# SDHAF3 (Succinate dehydrogenase assembly factor 3, mitochondrial), Homo sapiens [Q9NRP4]

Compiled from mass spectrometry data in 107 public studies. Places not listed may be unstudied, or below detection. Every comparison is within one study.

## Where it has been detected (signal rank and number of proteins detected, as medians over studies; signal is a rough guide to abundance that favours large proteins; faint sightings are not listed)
- blastocyst [#1700 of 5800 (1 study)]
- CD4+ T cells [#2200 of 7700 (1 study)]
- NCI-H2030 cells [#2700 of 7900 (1 study)]
- 451Lu cells [#2200 of 4000 (1 study)]
- SK-MEL-2 cells [#3200 of 8000 (1 study)]
- Kasumi-1 cells [#2000 of 3000 (1 study)]
- A431 cells [#3400 of 7900 (1 study)]
- SW480 cells [#3300 of 7400 (2 studies, 3200 to 3400)]
- NCI-H1975 cells [#3400 of 7900 (1 study)]
- 2-cell embryo [#3100 of 6100 (1 study)]
- MD55A3 cells [#3500 of 7700 (1 study)]
- T-REx-293 cells [#3900 of 8900 (1 study)]
- KM12C cells [#3500 of 6800 (1 study)]
- EBC-1 cells [#3000 of 5000 (2 studies, 2000 to 4000)]
- 1321N1 cells [#4400 of 11000 (1 study)]
- MIA PaCa-2 cells [#3800 of 7800 (2 studies, 3200 to 4400)]
- T2 cells [#3100 of 4700 (1 study)]
- SK-MEL-147 cells [#4000 of 8000 (1 study)]
- K562 cells [#3800 of 7100 (9 studies, middle half 2600 to 4800)]
- PSN1 cells [#4300 of 8900 (1 study)]
- RKO cells [#3800 of 7100 (2 studies, 3700 to 4000)]
- glioblastoma cells [#4000 of 7200 (1 study)]
- right atrium [#3400 of 5200 (2 studies, 3300 to 3500)]
- lymphoma cell lines [#4600 of 9100 (1 study)]
- germinal vesicle oocytes [#3800 of 6000 (1 study)]
- HEK293T cells [#4200 of 7200 (6 studies, 3000 to 4900)]
- A549-ACE2 cells [#4000 of 6300 (1 study)]
- SW620 cells [#4300 of 7300 (2 studies, 4200 to 4500)]
- HCT116 cells [#4700 of 8500 (4 studies, 3400 to 7300)]
- KM12SM cells [#4200 of 6700 (1 study)]
- BLM cells [#4500 of 7700 (1 study)]
- U937 cells [#4400 of 7300 (1 study)]
- PANC-1 cells [#4800 of 8500 (2 studies, 4700 to 4900)]
- left ventricle [#4100 of 6100 (2 studies, 3500 to 4700)]
- HEK293 cells [#4700 of 7800 (6 studies, 3100 to 6000)]
- LPS141 cells [#4900 of 8200 (1 study)]
- AsPC-1 cells [#4400 of 6700 (1 study)]
- A549-ACE2 cells (Homo sapiens with Severe acute respiratory syndrome coronavirus 2) [#4400 of 6300 (1 study)]
- Flp-In 293 cells [#4800 of 7700 (1 study)]
- LNCaP AI cells [#4500 of 6700 (1 study)]
- H1299 cells [#4800 of 7500 (2 studies)]
- LNCaP cells [#5300 of 8800 (1 study)]
- GSC456 glioblastoma stem cells [#4700 of 7000 (1 study)]
- N/TERT-1 keratinocytes [#4700 of 6900 (1 study)]
- HepG2 cells [#5200 of 8200 (5 studies, 2900 to 6300)]
- Ishikawa cells [#4800 of 6800 (1 study)]
- A2780 cells [#5000 of 7300 (1 study)]
- HAP1 cells [#5500 of 8300 (2 studies, 4500 to 6600)]
- Merkel cell carcinoma xenograft tumor (Homo sapiens with Mus musculus) [#6300 of 11000 (1 study)]
- A549 cells (Homo sapiens with Influenza A virus) [#5600 of 8600 (1 study)]
- HEK293 Flp-In cells [#5600 of 8400 (1 study)]
- SK-MEL-28 cells [#6400 of 11000 (1 study)]
- MM.1S cells [#5700 of 8300 (1 study)]
- JJN-3 cells [#5700 of 8400 (1 study)]
- embryoid bodies [#6100 of 9500 (1 study)]
- SEM cells [#5600 of 8100 (1 study)]
- iPSC-derived macrophages [#6100 of 9100 (1 study)]
- NCI-H929 cells [#5900 of 8500 (1 study)]
- prostate cancer cells [#6500 of 9600 (1 study)]
- NCI-H660 cells [#6500 of 9500 (1 study)]
- LS180 cells [#7000 of 11000 (1 study)]
- SH-SY5Y cells [#6500 of 9400 (3 studies, 5100 to 6600)]
- colorectal tumor [#6800 of 10000 (1 study)]
- induced pluripotent stem cells [#6700 of 9600 (1 study)]

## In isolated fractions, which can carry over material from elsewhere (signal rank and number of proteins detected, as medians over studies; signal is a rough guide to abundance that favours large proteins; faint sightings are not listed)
- HEK293 cells, mitochondria [#1600 of 5600 (2 studies, 1200 to 1900)]

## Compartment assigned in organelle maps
- mitochondrion [NCI-H1975 cells, Flp-In 293 cells, HEK293 cells]
- nucleus (UniProt gives mitochondrion) [NCI-H1568 cells, NCI-H727 cells]

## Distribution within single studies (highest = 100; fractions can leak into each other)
- autonomic ganglia cancer cell lines 100, esophagus cancer cell lines 84, bone cancer cell lines 83, skin cancer cell lines 81, down to pleura cancer cell lines 25
- SK-BR-3 cells 100, HCC1954 cells 72, HCC1187 cells 69, BT-549 cells 65, down to MCF7 cells 26
- HCC2157 cells 100, HCC1937 cells 80, HCC1599 cells 72, SUM185PE cells 57, down to MDA-MB-468 cells 37
- SH-4 cells 100, G-361 cells 72, SK-MEL-3 cells 67, SK-MEL-1 cells 43, down to A375 cells 5
- PEER cells 100, 697 cells 97, BE-13 cells 79, TANOUE cells 77, down to COG-LL-319h cells 16
- HepG2 cells 100, PLC/PRF/5 cells 88, HuH-1 cells 65, HLF cells 47, down to Hep3B cells 5
- K562 cells 100, NCI-H2030 cells 64, Jurkat cells 54, A431 cells 49, down to SK-MEL-147 cells 29
- HepG2 cells 100, PLC/PRF/5 cells 88, HuH-1 cells 65, HLF cells 46, down to Hep3B cells 5
- NOMO-1 cells 100, K562 cells 34, MOLM-16 cells 29

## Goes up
- EBV infection (2 days) vs uninfected, in primary B cells isolated from human peripheral blood and cultured: 1.4-fold (n=3)
- EBV infection (4 days) vs uninfected, in primary B cells isolated from human peripheral blood and cultured: 1.9-fold (n=3)
- indisulam (24 h) vs DMSO, in human HCT116 cells: 1.5-fold (n=6)
- E326K GCase overexpression vs empty vector, in human Flp-In T-REx HEK293 cells inducibly expressing V5-FLAG-tagged GCase or empty vector: 1.5-fold (n=2)
- L444P GCase overexpression vs empty vector, in human Flp-In T-REx HEK293 cells inducibly expressing V5-FLAG-tagged GCase or empty vector: 1.4-fold (n=2)
- ATPAF1, ATPAF2 and FMC1 triple knockout vs wild type, in mitoplasts from human HEK293 cells: 1.6-fold (n=2)
- PNPLA3-I148M vs wild-type PNPLA3, in human Hep3B hepatoma cells with endogenous PNPLA3 (HiBiT-tagged): 1.4-fold (n=8)
- PNPLA3-I148M vs wild-type PNPLA3, both treated with oleic acid for 16 h, in human Hep3B hepatoma cells with endogenous PNPLA3 (HiBiT-tagged): 1.7-fold (n=8)
- erdafitinib-resistant vs parental, in human JMSU1 bladder cancer cells: 2-fold (n=3)
- E14 (1 µM, 18 h) vs DMSO, in human MM.1S multiple myeloma cells: 1.5-fold (n=4)

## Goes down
- nsp15 H235A EndoU mutant vs wild-type SARS-CoV-2 (72 h), in human stem cell-derived lung alveolar type II epithelial cells: 1.6-fold (n=3)
- SARS-CoV-2 infection (24 h) vs mock, in human Calu-3 cells: 1.4-fold (n=3)
- embryoid bodies vs iPSCs, in embryoid bodies differentiated from human hi12 iPSCs vs human hi12 induced pluripotent stem cells: 1.5-fold (n=3)
- embryoid body differentiation vs undifferentiated stem cells, in embryoid bodies differentiated from human H9 embryonic stem cells vs human H9 embryonic stem cells: 1.5-fold (n=3)
- embryoid body differentiation vs undifferentiated stem cells, in embryoid bodies differentiated from human HS980 embryonic stem cells vs human HS980 embryonic stem cells: 1.8-fold (n=3)
- YRDC knockdown vs control knockdown, both in high threonine medium, in human GSC456 glioblastoma stem cells: 1.4-fold (n=4)
- COX6B1 knockout vs wild type, in human HEK293 cells: quantified only in Wild type (n=3)
- MLN4924 vs DMSO in complete medium, in human HEK293T cells: 2.3-fold (n=4)
- day 8 vs day 0 of neuronal differentiation, in H9 human embryonic stem cells differentiating into induced neurons by NGN2 induction: 1.7-fold (n=2)
- day 10 vs day 0 of neuronal differentiation, in H9 human embryonic stem cells differentiating into induced neurons by NGN2 induction: 1.7-fold (n=2)
- day 12 vs day 0 of neuronal differentiation, in H9 human embryonic stem cells differentiating into induced neurons by NGN2 induction: 2.2-fold (n=2)
- day 14 of neuronal differentiation vs undifferentiated iPSCs, in human KOLF2.1J iPSCs differentiated into neurons in culture: 2.8-fold (n=5)
- day 21 of neuronal differentiation vs undifferentiated iPSCs, in human KOLF2.1J iPSCs differentiated into neurons in culture: 3.6-fold (n=5)
- chronic BRAF-inhibitor resistant vs parental, both DMSO-treated, in human K029A melanoma cells: 1.9-fold (n=3)
- LIN28A overexpression vs empty vector, in human K562 cells stably transduced with a lentiviral vector: 1.5-fold (n=3)
- compound T (48 h) vs DMSO, in human LNCaP cells: 2.4-fold (n=3)
- 100 nM crenolanib vs DMSO control, in human MOLM-14 acute myeloid leukemia cells: 2-fold (n=3)
- JWJ-01-306 (5 days) vs DMSO, in human pancreatic ductal adenocarcinoma cells: 2.1-fold (n=3)
- sotorasib plus JWJ-01-306 vs sotorasib alone (5 days), in human pancreatic ductal adenocarcinoma cells: 2.5-fold (n=3)
- 5 uM brequinar (7 days) vs DMSO, in human PaTu-8902 pancreatic cancer cells: 1.9-fold (n=3)
- compound T (48 h) vs DMSO, in human PC3 cells: 1.6-fold (n=3)
- day 3 vs day 0 of neuronal induction, 2D culture, in human ReNcell neural stem cells differentiated into neurons: 1.9-fold (n=2)
- day 8 vs day 0 of neuronal induction, 2D culture, in human ReNcell neural stem cells differentiated into neurons: 2.5-fold (n=2)
- day 18 vs day 0 of neuronal induction, 2D culture, in human ReNcell neural stem cells differentiated into neurons: 1.8-fold (n=2)
- day 3 vs day 0 of neuronal induction, 3D culture, in human ReNcell neural stem cells differentiated into neurons: 1.6-fold (n=2)
- CTCF degradation by IAA (24 h) vs untreated, in human SEM B-cell acute lymphoblastic leukemia cells carrying an auxin-inducible degron on CTCF: 1.4-fold (n=3)
- CTCF degradation by IAA (48 h) vs untreated, in human SEM B-cell acute lymphoblastic leukemia cells carrying an auxin-inducible degron on CTCF: 1.6-fold (n=3)
- hypoxia vs normoxia, both at pH 6.4, in human SW1222 colorectal cancer cells: 3.8-fold (n=3)
- acidic pH 6.4 vs pH 7.4, both in hypoxia, in human SW1222 colorectal cancer cells: 3.2-fold (n=3)
- SW620 vs SW480 cells, in human SW620 colorectal adenocarcinoma cells vs human SW480 colorectal adenocarcinoma cells: 2-fold (n=3)
- prostratin vs untreated, in human U1 promonocytic cells latently infected with HIV-1: 1.5-fold (n=3)
- DON vs untreated, in human U1 promonocytic cells latently infected with HIV-1: 1.4-fold (n=3)
- DON plus prostratin vs untreated, in human U1 promonocytic cells latently infected with HIV-1: 1.6-fold (n=3)

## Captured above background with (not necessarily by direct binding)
- NDUFAB1-FLAG pull-down vs wild-type control pull-down, in anti-FLAG pull-downs from human HEK293T cells: quantified only in NDUFAB1-FLAG (n=3)
- Af1521 beads vs empty beads, with wild-type PARP14 expressed, in Af1521 macrodomain pull-downs from human HEK293T cells expressing YFP-PARP14 vs empty control-bead pull-downs from human HEK293T cells expressing YFP-PARP14: quantified only in WT Af1521 (n=5, technical repeats)

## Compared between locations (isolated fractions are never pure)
- membrane/organelle fraction vs cytosol, resting cells, in Homo sapiens CD4+ T cells: 2.1-fold higher (n=3)
- HepG2 cells vs PH5CH hepatocytes, in Homo sapiens: quantified only in HepG2 (n=3)
- RKO cells vs iPSCs, in Homo sapiens: 3.5-fold higher (n=3)